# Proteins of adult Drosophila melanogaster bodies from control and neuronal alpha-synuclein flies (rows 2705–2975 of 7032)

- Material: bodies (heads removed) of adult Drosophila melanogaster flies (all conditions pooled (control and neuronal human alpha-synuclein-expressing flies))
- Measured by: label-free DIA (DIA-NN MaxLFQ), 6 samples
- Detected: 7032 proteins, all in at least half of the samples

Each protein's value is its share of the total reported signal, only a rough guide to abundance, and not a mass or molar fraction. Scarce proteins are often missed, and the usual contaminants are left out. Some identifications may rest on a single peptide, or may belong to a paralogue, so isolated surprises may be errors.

| rank | symbol | protein id | description | amount (ppm) |
| --- | --- | --- | --- | --- |
| 2705 | ND-AGGG | Q7PL91 | GEO11417p1 | 27 |
| 2706 | ZnT86D | Q9VGS1 | LD23375p | 27 |
| 2707 | Dmel\CG12279 | Q9VG33 | Sulfurtransferase | 27 |
| 2708 | Nha1 | Q9VM74 | Na[+]/H[+] hydrogen antiporter 1, isoform A | 27 |
| 2709 | Iris | Q9VPX0 | GH26159p | 27 |
| 2710 | alc | A1Z7Q8 | Alicorn, isoform A | 27 |
| 2711 | Usp32 | M9PD06 | Ubiquitin carboxyl-terminal hydrolase 32 | 27 |
| 2712 | CG32516 | X2JG15 | Lipid droplet defective, isoform E | 27 |
| 2713 | mRpL27 | Q86BM8 | Mitochondrial ribosomal protein L27, isoform A | 27 |
| 2714 | Ppt1 | Q9W3C7 | Palmitoyl-protein thioesterase 1 | 27 |
| 2715 | Acbp7 | Q9VQI6 | LD25952p | 27 |
| 2716 | Pdh | Q9VV42 | Fat body protein 2 | 27 |
| 2717 | Pex14 | Q9VPB8 | Peroxin-14 | 27 |
| 2718 | Cyp4d2 | Q27589 | Cytochrome P450 4d2 | 26 |
| 2719 | Nubp2 | Q9VPD2 | Cytosolic Fe-S cluster assembly factor Nubp2 homolog | 26 |
| 2720 | SCaMC | Q0E8F2 |  | 26 |
| 2721 | mRpS34 | Q9VV39 | Mitochondrial ribosomal protein S34 | 26 |
| 2722 | Pcyt1 | Q7K4C7 | choline-phosphate cytidylyltransferase | 26 |
| 2723 | Dmel\CG7755 | A1ZAD2 | FI08254p1 | 26 |
| 2724 | Dmel\CG12134 | Q7JZ37 | WD repeat-containing protein 89 | 26 |
| 2725 | PI31 | Q9V637 | Proteasome inhibitor PI31 subunit | 26 |
| 2726 | Dmel\CG9775 | Q9VN39 | RE74585p | 26 |
| 2727 | janB | P20349 | Sex-regulated protein janus-B | 26 |
| 2728 | Ufl1 | Q9VI55 | E3 UFM1-protein ligase 1 homolog | 26 |
| 2729 | Lipt1 | Q8SX78 | LD05679p | 26 |
| 2730 | Rsbp15 | Q9VGC1 | AT09290p | 26 |
| 2731 | Dsor1 | Q24324 | Dual specificity mitogen-activated protein kinase kinase dSOR1 | 26 |
| 2732 | Dmel\CG5854 | Q9VCF8 | LD23561p | 26 |
| 2733 | Trs31 | Q7K2Q8 | Trafficking protein particle complex subunit 5 | 26 |
| 2734 | RpS15Ab | Q7KR04 | Small ribosomal subunit protein uS8B | 26 |
| 2735 | Mp | M9ND55 | Multiplexin, isoform R | 26 |
| 2736 | wrm1 | Q9VS49 | GEO05642p1 | 26 |
| 2737 | dare | Q9V3T9 | NADPH:adrenodoxin oxidoreductase, mitochondrial | 26 |
| 2738 | Dmel\CG14609 | Q8T3W3 | AT27838p | 26 |
| 2739 | Roe1 | P48604 | GrpE protein homolog, mitochondrial | 26 |
| 2740 | GXIVsPLA2 | Q9VUV6 | GXIVsPLA2, isoform A | 26 |
| 2741 | Vha100-5 | Q9VKF6 | V-type proton ATPase subunit a | 26 |
| 2742 | Dmel\CG15201 | Q9VZ24 | GEO11412p1 | 26 |
| 2743 | Ssk | Q9VW87 | Protein snakeskin | 26 |
| 2744 | Alp12 | Q9VIW9 | Alkaline phosphatase | 26 |
| 2745 | MBD-R2 | Q9VGA4 | Protein MBD-R2 | 26 |
| 2746 | Dmel\CG32199 | Q9VVQ9 | Procollagen-proline 4-dioxygenase | 26 |
| 2747 | Dmel\CG15445 | Q9VRF3 | LD38858p | 26 |
| 2748 | SMAP | A1Z7K6 | FI20236p1 | 26 |
| 2749 | CT25774 | Q9V3A0 | CG8997 protein | 26 |
| 2750 | Dmel\CG10877 | Q9VDL4 | LP04613p | 26 |
| 2751 | lqf | Q9VS85 | FI19443p1 | 26 |
| 2752 | Mipp2 | Q9W438 | 2,3-bisphosphoglycerate 3-phosphatase | 26 |
| 2753 | Dmel\CG10748 | Q9VU28 | Malate dehydrogenase | 26 |
| 2754 | Dmel\CG4020 | Q9W459 | Fatty acyl-CoA reductase | 26 |
| 2755 | ORY | Q5LJN3 | Occludin-Related Y | 26 |
| 2756 | krz | Q9V393 | Kurtz arrestin | 26 |
| 2757 | eIF2A | Q9VNX8 | Eukaryotic translation initiation factor 2A | 26 |
| 2758 | mRpL42 | Q7K0A0 | Mitochondrial ribosomal protein L42, isoform A | 26 |
| 2759 | hob | Q9VZS7 | Protein hobbit | 26 |
| 2760 | Cyp6d4 | Q9VCW1 | Probable cytochrome P450 6d4 | 26 |
| 2761 | Nubp1 | Q9VJI9 | Cytosolic Fe-S cluster assembly factor Nubp1 homolog | 26 |
| 2762 | Dmel\CG1275 | Q9I7U1 | LD36721p | 26 |
| 2763 | l(3)02640 | Q9W0G4 | Hydroxymethylbilane synthase | 26 |
| 2764 | fh | Q9W385 | Frataxin homolog, mitochondrial | 26 |
| 2765 | Theg | Q9VD59 | CG6332 protein | 26 |
| 2766 | Su(var)205 | P05205 | Heterochromatin protein 1 | 26 |
| 2767 | Dmel\CG31370 | Q9VBS8 | IP10876p | 26 |
| 2768 | Dmel\CG9168 | Q9W0F7 | DUF229 domain containing protein | 26 |
| 2769 | tacc | A0A0B4JD97 | Transforming acidic coiled-coil protein, isoform K | 26 |
| 2770 | Dmel\CG10194 | Q9VIV6 | GH04973p | 26 |
| 2771 | CG18238 | Q6NL44 | GH28815p | 26 |
| 2772 | CG2159 | Q8I941 | GH16843p | 26 |
| 2773 | mRpL37 | Q9VGW9 | Large ribosomal subunit protein mL37 | 26 |
| 2774 | BcDNA:AT18358 | Q8T975 | AT18358p | 26 |
| 2775 | Dmel\CG15012 | Q9VZE2 | GEO04055p1 | 26 |
| 2776 | CG9416-PA | Q8MT48 | FXNA-like protease | 26 |
| 2777 | jef | A1Z9U2 | Jet fuel, isoform A | 26 |
| 2778 | Atat | Q9VSY4 | Alpha-tubulin N-acetyltransferase 1 | 26 |
| 2779 | mino | Q9Y137 | BcDNA.GH07066 | 26 |
| 2780 | psh | Q9VWU1 | Serine protease persephone | 26 |
| 2781 | cu | A8JQX3 | Nocturnin | 26 |
| 2782 | Dmel\CG8562 | Q9VS66 | FI02848p | 26 |
| 2783 | mRpS18A | Q9VHQ0 | Large ribosomal subunit protein mL66 | 26 |
| 2784 | Top2 | P15348 | DNA topoisomerase 2 | 26 |
| 2785 | Dmel\CG6195 | Q9VDV2 | AT06125p | 25 |
| 2786 | wol | Q9VLQ1 | Dolichyl-phosphate beta-glucosyltransferase | 25 |
| 2787 | Cdk5 | P48609 | Cyclin-dependent kinase 5 homolog | 25 |
| 2788 | Cul3 | Q8IP45 | Cullin 3, isoform F | 25 |
| 2789 | CG30291 | Q95SK3 | CDK5RAP3 protein homolog | 25 |
| 2790 | Zmynd10 | Q9VU41 | Zinc finger MYND domain-containing protein 10 homolog | 25 |
| 2791 | Dmel\CG9706 | A0A4D6K3L8 | Uncharacterized protein, isoform C | 25 |
| 2792 | kl-2 | Q5LJP0 | Male fertility factor kl2 | 25 |
| 2793 | fu | P23647 | Serine/threonine-protein kinase fused | 25 |
| 2794 | lva | Q8MSS1 | Protein lava lamp | 25 |
| 2795 | Polr1B | P20028 | DNA-directed RNA polymerase I subunit RPA2 | 25 |
| 2796 | Dmel\CG7182 | Q9VSI1 | LD21269p | 25 |
| 2797 | Dmel\CG8136 | Q9VHM8 | Uncharacterized protein, isoform B | 25 |
| 2798 | CG31115 | Q8IMU4 | Purine nucleoside phosphorylase | 25 |
| 2799 | mcw | Q8T9G7 | SD01558p | 25 |
| 2800 | RpL37-2 | Q9W1U6 | Large ribosomal subunit protein L37-2 | 25 |
| 2801 | Dmel\CG12224 | Q9VGF2 | Aldo_ket_red domain-containing protein | 25 |
| 2802 | kraken | O18391 | Probable serine hydrolase | 25 |
| 2803 | Dmel\CG2127 | Q8T8W0 | AT21693p | 25 |
| 2804 | Hao | A1Z8D3 | FMN hydroxy acid dehydrogenase domain-containing protein | 25 |
| 2805 | pasi2 | Q9VHF5 | LD42595p | 25 |
| 2806 | blp | Q9VF08 | Mitochondrial import inner membrane translocase subunit Tim16 | 25 |
| 2807 | Dmel\CG6006 | A2RVG5 | IP17430p | 25 |
| 2808 | Nep1 | Q9W436 | Neprilysin-1 | 25 |
| 2809 | Dmel\CG11977 | Q9VHJ0 | SCP domain-containing protein | 25 |
| 2810 | HDAC1 | Q94517 | Histone deacetylase HDAC1 | 25 |
| 2811 | ced-6 | Q7JUY7 | PTB domain-containing adapter protein ced-6 | 25 |
| 2812 | Ace | P07140 | Acetylcholinesterase | 25 |
| 2813 | Dmel\CG1673 | Q9VYD5 | Branched-chain-amino-acid aminotransferase | 25 |
| 2814 | sdt | E2QD98 | Stardust, isoform G | 25 |
| 2815 | RabGGTa | Q9VN77 | Geranylgeranyl transferase type-2 subunit alpha | 25 |
| 2816 | NHP2 | Q9V3U2 | H/ACA ribonucleoprotein complex subunit 2 | 25 |
| 2817 | Dmel\CG8067 | Q7K1S1 | Arginine-hydroxylase NDUFAF5, mitochondrial | 25 |
| 2818 | Shawn | Q9VWG0 | Solute carrier family 25 protein Shawn | 25 |
| 2819 | l(2)37Bb | Q9VJ10 | FAD-dependent oxidoreductase domain-containing protein 1 homolog | 25 |
| 2820 | Dmel\CG8349 | Q7KTJ2 | CMP/dCMP-type deaminase domain-containing protein | 25 |
| 2821 | Stat92E | Q24151 | Signal transducer and transcription activator | 25 |
| 2822 | PIG-L | A0A0B4K6Q5 | N-acetylglucosaminylphosphatidylinositol deacetylase | 25 |
| 2823 | Atg3 | Q9VVS6 | Autophagy-related 3 | 25 |
| 2824 | eIF6 | P56538 | Eukaryotic translation initiation factor 6 | 25 |
| 2825 | Agpat2 | Q7KTI0 | 1-acyl-sn-glycerol-3-phosphate acyltransferase | 25 |
| 2826 | Vps60 | Q9VVI9 | Charged multivesicular body protein 5 | 25 |
| 2827 | RNaseX25 | Q9VSC3 | Ribonuclease X25 | 25 |
| 2828 | Dmel\CG33966 | Q2MGL8 | CRAL-TRIO domain-containing protein | 25 |
| 2829 | Lnk | A0A0B4LHY5 | Lnk, isoform D | 25 |
| 2830 | Gnpnat | Q9VAI0 | Probable glucosamine 6-phosphate N-acetyltransferase | 25 |
| 2831 | bdl | Q9U4G1 | Protein borderless | 25 |
| 2832 | Dg | A0A0C4DHF6 | Alpha-dystroglycan | 25 |
| 2833 | Dmel\CG6910 | Q9VTU9 | Inositol oxygenase | 25 |
| 2834 | Dmel\CG1636 | Q9W3G7 | LD42063p | 25 |
| 2835 | mRpS21 | Q8I0J3 | Mitochondrial ribosomal protein S21, isoform A | 25 |
| 2836 | unc-45 | Q9VHW4 | FI21225p1 | 25 |
| 2837 | faf | P55824 | Probable ubiquitin carboxyl-terminal hydrolase FAF | 25 |
| 2838 | eIF2Bepsilon | Q9W541 | eIF-2B GDP-GTP exchange factor subunit epsilon | 25 |
| 2839 | Lipt2 | Q9VN27 | Putative lipoyltransferase 2, mitochondrial | 25 |
| 2840 | Klp10A | Q960Z0 | Kinesin-like protein Klp10A | 25 |
| 2841 | CG11955 | Q95SR0 | Aminopeptidase | 25 |
| 2842 | Cyt-c1L | Q9VAM8 | Cytochrome c1, heme protein, mitochondrial | 25 |
| 2843 | kri | M9PHI7 | Krishah, isoform B | 25 |
| 2844 | GckIII | Q9VEN3 | non-specific serine/threonine protein kinase | 25 |
| 2845 | dally | Q24114 | Division abnormally delayed protein | 25 |
| 2846 | Dmel\CG11601 | Q9VPM9 | AT02829p | 25 |
| 2847 | SCCRO | Q9VUQ8 | DCN1-like protein 1 | 25 |
| 2848 | Pld | B7YZT5 | Phospholipase | 25 |
| 2849 | IRSp53 | Q8IQE6 | Insulin receptor substrate 53 kDa, isoform A | 25 |
| 2850 | Dmel\CG14883 | Q9VEU9 | FI21838p1 | 25 |
| 2851 | dMPC2 | Q9VHB2 | Mitochondrial pyruvate carrier | 25 |
| 2852 | Elmod | Q9VI65 | LD01482p | 25 |
| 2853 | lqfR | Q8IN05 | Telomere length regulation protein TEL2 homolog | 25 |
| 2854 | anon-WO0140519.73 | Q9V3P4 | CG7953 protein | 25 |
| 2855 | Sarm | Q6IDD9 | NAD(+) hydrolase sarm1 | 25 |
| 2856 | RanBPM | Q4Z8K6 | Ran-binding proteins 9/10 homolog | 25 |
| 2857 | Ctl2 | Q9VAP3 | Choline transporter-like 2 | 25 |
| 2858 | Dmel\CG12576 | Q9VR57 | RE18169p | 25 |
| 2859 | Fum4 | Q8IPD2 | Fumarate hydratase | 24 |
| 2860 | Dmel\CG13315 | Q9VSU3 | GEO09635p1 | 24 |
| 2861 | Dmel\CG13018 | Q4V429 | Cytochrome c oxidase assembly factor 5 | 24 |
| 2862 | promL | P82295 | Prominin-like protein | 24 |
| 2863 | Dmel\CG6602 | Q9VRT5 | Uncharacterized protein | 24 |
| 2864 | Ptpa | Q9VQQ0 | Serine/threonine-protein phosphatase 2A activator | 24 |
| 2865 | Slh | Q24179 | Protein sly1 homolog | 24 |
| 2866 | Dmel\CG3040 | Q9W3T9 | GM01152p | 24 |
| 2867 | Bet3 | Q9VSY8 | Trafficking protein particle complex subunit | 24 |
| 2868 | CG17837 | Q9I7I3 | GH12831p | 24 |
| 2869 | mRpL47 | Q8T3V6 | Large ribosomal subunit protein uL29m | 24 |
| 2870 | Ae2 | Q9VT48 | Anion exchange protein | 24 |
| 2871 | Ent2 | Q9VMB6 | Equilibrative nucleoside transporter 2, isoform A | 24 |
| 2872 | mRRF2 | Q9VCX4 | Ribosome-releasing factor 2, mitochondrial | 24 |
| 2873 | Obp56i | Q4V3N1 | IP02285p | 24 |
| 2874 | tomboy40 | A1Z6L1 | Mitochondrial import receptor subunit TOM40 homolog 2 | 24 |
| 2875 | Kdsr | Q9VBU5 | 3-dehydrosphinganine reductase | 24 |
| 2876 | Fntb | Q9VEV7 | Protein farnesyltransferase subunit beta | 24 |
| 2877 | RhoGAP1A | X2JC00 | Rho GTPase activating protein at 1A, isoform E | 24 |
| 2878 | rho-7 | A1Z8R8 | Presenilins-associated rhomboid-like protein, mitochondrial | 24 |
| 2879 | EG:BACR42I17.2 | Q9V3I0 | EG:BACR42I17.2 protein | 24 |
| 2880 | Dmel\CG30486 | A1Z959 | SCP domain-containing protein | 24 |
| 2881 | RagC-D | Q7K519 | GH16429p | 24 |
| 2882 | Dmel\CG32069 | Q9VTE1 | Immediate early response 3-interacting protein 1 | 24 |
| 2883 | Dmel\CG14259 | Q9VB79 | IP09473p | 24 |
| 2884 | Dmel\CG7888 | Q9VTD7 | Uncharacterized protein, isoform B | 24 |
| 2885 | Dmel\CG12237 | Q9VWF0 | LP01149p | 24 |
| 2886 | qkr58E-2 | Q9W254 | Quaking related 58E-2, isoform A | 24 |
| 2887 | CG5134 | E1JGK8 | Uncharacterized protein, isoform A | 24 |
| 2888 | Gp210 | A1Z6H7 | Nuclear pore membrane glycoprotein 210 | 24 |
| 2889 | nsr | Q9W224 | Novel spermatogenesis regulator, isoform A | 24 |
| 2890 | gek | Q9W1B0 | Serine/threonine-protein kinase Genghis Khan | 24 |
| 2891 | Ttd14 | Q7K556 | TRPL translocation defect protein 14 | 24 |
| 2892 | Dnaaf3 | A1ZB91 | Dynein axonemal assembly factor 3 homolog | 24 |
| 2893 | Alg11 | Q9VP06 | GDP-Man:Man(3)GlcNAc(2)-PP-Dol alpha-1,2-mannosyltransferase | 24 |
| 2894 | mahe | Q9W3M7 | RNA helicase | 24 |
| 2895 | Gmppa | Q8SXU3 | Mannose-1-phosphate guanylyltransferase regulatory subunit alpha | 24 |
| 2896 | Dmel\CG30373 | A1Z7B8 | GEO08456p1 | 24 |
| 2897 | ppan | Q9VDE5 | Protein Peter pan | 24 |
| 2898 | Miro | Q8IMX7 | Mitochondrial Rho GTPase | 24 |
| 2899 | TBCB | A1ZBM2 | Tubulin-binding cofactor B | 24 |
| 2900 | knon | A1ZAH1 | ATP synthase subunit d, mitochondrial | 24 |
| 2901 | homer | Q0E8S7 | Homer, isoform E | 24 |
| 2902 | sw | Q24246 | Cytoplasmic dynein 1 intermediate chain | 24 |
| 2903 | MAPk-Ak2 | P49071 | MAP kinase-activated protein kinase 2 | 24 |
| 2904 | Dmel\CG8420 | Q9VHH1 | LD42037p | 24 |
| 2905 | Zir | Q9VPI9 | LD20667p | 24 |
| 2906 | Dmel\CG3246 | Q9VQR0 | FI04421p | 24 |
| 2907 | Dhc36C | A0A6H2EJG3 | Dynein heavy chain at 36C, isoform C | 24 |
| 2908 | Dmel\CG14355 | Q9VFM5 | GH11706p | 24 |
| 2909 | r | P05990 | Multifunctional protein r | 24 |
| 2910 | Cka | D3DML3 | Connector of kinase to AP-1, isoform E | 24 |
| 2911 | Dmel\CG8468 | Q7K1L4 | SD10469p | 24 |
| 2912 | rig | Q86BY9 | Gem-associated protein 5 | 24 |
| 2913 | anon-WO0140519.147 | Q9VB43 | Uncharacterized protein | 24 |
| 2914 | Adgf-D | Q9VFS1 | Adenosine deaminase | 24 |
| 2915 | BcDNA:RE57454 | Q8MT42 | GEO12560p1 | 24 |
| 2916 | Dmel\CG7289 | Q9VQ60 | LD12115p | 24 |
| 2917 | crq | Q27367 | Protein croquemort | 24 |
| 2918 | Dmel\CG10730 | Q9VIP6 | Uncharacterized protein | 24 |
| 2919 | Ddc | P05031 | Aromatic-L-amino-acid decarboxylase | 24 |
| 2920 | Vps13D | Q9VU08 | Intermembrane lipid transfer protein Vps13D | 24 |
| 2921 | CG5790 | Q9VJ90 | non-specific serine/threonine protein kinase | 24 |
| 2922 | Dmel\CG14615 | Q9VR51 | RE68036p | 24 |
| 2923 | Dmel\CG1265 | Q9VZF3 | Solute carrier family 66 member 3 | 24 |
| 2924 | Dmel\CG13901 | Q9W0M5 | Protein DPCD | 24 |
| 2925 | Abp1 | Q9VU84 | Drebrin-like protein | 24 |
| 2926 | Dsp1 | Q24537 | High mobility group protein DSP1 | 24 |
| 2927 | cold | Q9VPR7 | UPAR/Ly6 domain-containing protein cold | 24 |
| 2928 | Dmel\CG5853 | Q9VL61 | FI22810p1 | 24 |
| 2929 | CG4646 | A1Z9A2 | UPF0587 protein CG4646 | 24 |
| 2930 | Adk1 | Q8T3U8 | Adenosine kinase | 24 |
| 2931 | Dmel\CG8526 | Q9VH61 | Asparaginase | 24 |
| 2932 | Alk | Q7KJ08 | Anaplastic lymphoma kinase, isoform A | 23 |
| 2933 | Piezo | M9MSG8 | Piezo-type mechanosensitive ion channel component | 23 |
| 2934 | mRpS25 | Q9VY28 | Small ribosomal subunit protein mS25 | 23 |
| 2935 | Cpr47Ef | A1Z8H7 | Cuticular protein 47Ef, isoform C | 23 |
| 2936 | Rab14 | Q86BK8 | Ras-related protein Rab-14 | 23 |
| 2937 | CG12973 | Q9VP43 | MIP05510p | 23 |
| 2938 | Oga | Q9VDC9 | O-GlcNAcase | 23 |
| 2939 | EMC10 | Q8IPT0 | ER membrane protein complex subunit 10 | 23 |
| 2940 | Cul2 | Q9V9R2 | Cullin 2, isoform A | 23 |
| 2941 | CG7611 | Q7K0L4 | WD repeat-containing protein 26 homolog | 23 |
| 2942 | arm | P18824 | Armadillo segment polarity protein | 23 |
| 2943 | GstD2 | Q9VG98 | Glutathione S-transferase D2 | 23 |
| 2944 | Dmel\CG31436 | Q8IMT3 | IP12392p | 23 |
| 2945 | Pgant9 | Q8MRC9 | Putative polypeptide N-acetylgalactosaminyltransferase 9 | 23 |
| 2946 | Pak3 | A0A0B4KGS4 | Non-specific serine/threonine protein kinase | 23 |
| 2947 | Hsp60D | Q9VJX7 | AT04835p | 23 |
| 2948 | Cpr76Bd | M9PFX4 | Cuticular protein 76Bd, isoform C | 23 |
| 2949 | Pfdn5 | Q9VCZ8 | Probable prefoldin subunit 5 | 23 |
| 2950 | Elp6 | Q9VFW4 | Elongator complex protein 6 | 23 |
| 2951 | VAChT | O17444 | Vesicular acetylcholine transporter | 23 |
| 2952 | PTPMT1 | Q86BN8 | Phosphatidylglycerophosphatase and protein-tyrosine phosphatase 1 | 23 |
| 2953 | rdgBbeta | Q9U9P7 | Cytoplasmic phosphatidylinositol transfer protein 1 | 23 |
| 2954 | Sf3b3 | Q9W0M7 | Splicing factor 3B subunit 3 | 23 |
| 2955 | CG4968 | Q9VL00 | Ubiquitin thioesterase otubain-like | 23 |
| 2956 | cindr | A0A0B4KI34 | CIN85 and CD2AP related, isoform J | 23 |
| 2957 | Klp59D | Q9W1U1 | FI21273p1 | 23 |
| 2958 | fmt | M9PEH8 | Fiery mountain, isoform D | 23 |
| 2959 | Rrp46 | Q9VGZ2 | FI06805p | 23 |
| 2960 | bond | Q9VCY7 | Elongation of very long chain fatty acids protein | 23 |
| 2961 | BI-1 | Q9VSH3 | Bax inhibitor 1 | 23 |
| 2962 | CG13013 | Q9VXD7 | GH04692p | 23 |
| 2963 | p115 | Q9W3N6 | General vesicular transport factor p115 | 23 |
| 2964 | Srp9 | Q9VSC1 | Signal recognition particle 9 kDa protein | 23 |
| 2965 | sky | Q9VIH7 | GTPase-activating protein skywalker | 23 |
| 2966 | Eps-15 | Q9W111 | Epidermal growth factor receptor pathway substrate clone 15, isoform A | 23 |
| 2967 | Enoph | Q9VN95 | Enolase-phosphatase E1 | 23 |
| 2968 | Vha100-4 | Q9VE77 | V-type proton ATPase subunit a | 23 |
| 2969 | mRpL11 | Q9VFJ2 | Large ribosomal subunit protein uL11m | 23 |
| 2970 | Uros2 | Q9VF38 | Hydroxymethylbilane hydrolyase [cyclizing] | 23 |
| 2971 | mRpS6 | Q9VZD5 | Small ribosomal subunit protein bS6m | 23 |
| 2972 | pn | O18399 | EG:152A3.5 protein (Fbgn0003116 | 23 |
| 2973 | CNT1 | A1Z7N3 | Concentrative nucleoside transporter 1 | 23 |
| 2974 | NM_140022.1 | Q9VSS9 | HECT-type E3 ubiquitin transferase | 23 |
| 2975 | Pglym87 | Q9VGB6 | Phosphoglycerate mutase | 23 |